Proteins co-purifying with GFP-tagged SNA-2 from DMSO-treated C. elegans embryos

SNA-2, a component of the SL1 spliced leader snRNP, was GFP-tagged at its endogenous locus in a strain where SNA-3 also carries an auxin-inducible degron. Embryos were mock-treated with DMSO, and extracts were immunoprecipitated with anti-GFP nanobody beads or with plain agarose beads as the background control. This is the undepleted reference for testing how SNA-3 affects the SNA-2 interactome.

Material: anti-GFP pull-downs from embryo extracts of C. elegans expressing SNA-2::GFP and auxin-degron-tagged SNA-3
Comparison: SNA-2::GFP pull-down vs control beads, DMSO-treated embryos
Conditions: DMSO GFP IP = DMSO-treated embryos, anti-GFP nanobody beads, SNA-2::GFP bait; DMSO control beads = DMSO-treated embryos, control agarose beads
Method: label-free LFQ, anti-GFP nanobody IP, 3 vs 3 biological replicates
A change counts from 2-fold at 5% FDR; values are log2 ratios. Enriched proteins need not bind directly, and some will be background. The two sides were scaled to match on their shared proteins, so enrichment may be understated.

Of 100 proteins tested, 18 were enriched.

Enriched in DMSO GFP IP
hsp-1 (Heat shock protein hsp-1) — +2.9, 3/3 agree
dnj-27 (DnaJ homolog subfamily C member 10) — +1.4, 3/3 agree
rps-9 (Small ribosomal subunit protein uS4) — +1.3, 3/3 agree

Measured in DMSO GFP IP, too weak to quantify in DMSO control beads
sna-2 (Small Nuclear RNA (snRNA) Associated protein) — 3/3 replicates
sna-1 (Small Nuclear RNA (snRNA) Associated protein) — 3/3 replicates
snr-3 (Probable small nuclear ribonucleoprotein Sm D1) — 3/3 replicates
snr-2 (Probable small nuclear ribonucleoprotein-associated protein B) — 3/3 replicates
snr-6 (Probable small nuclear ribonucleoprotein E) — 3/3 replicates
snr-5 (Probable small nuclear ribonucleoprotein F) — 3/3 replicates
snr-1 (Small nuclear ribonucleoprotein Sm D3) — 3/3 replicates
snr-4 (Probable small nuclear ribonucleoprotein Sm D2) — 3/3 replicates
kin-3 (Casein kinase II subunit alpha) — 3/3 replicates
snr-7 (Probable small nuclear ribonucleoprotein G) — 3/3 replicates
kin-10 (Casein kinase II subunit beta) — 3/3 replicates
prp-19 (Pre-mRNA-processing factor 19) — 3/3 replicates
prp-8 (Pre-mRNA-splicing factor 8 homolog) — 3/3 replicates
eftu-2 (Tr-type G domain-containing protein) — 3/3 replicates
hsp-3 (Heat shock 70 kDa protein C) — 3/3 replicates

SNA-1, the partner of SNA-2 in the SL1 snRNP, and the seven Sm ring proteins are found only with the bait. Both casein kinase II subunits (KIN-3 and KIN-10) and the spliceosome protein PRP-19 also co-purify. The chaperone HSP-1 is enriched but may be a nonspecific binder.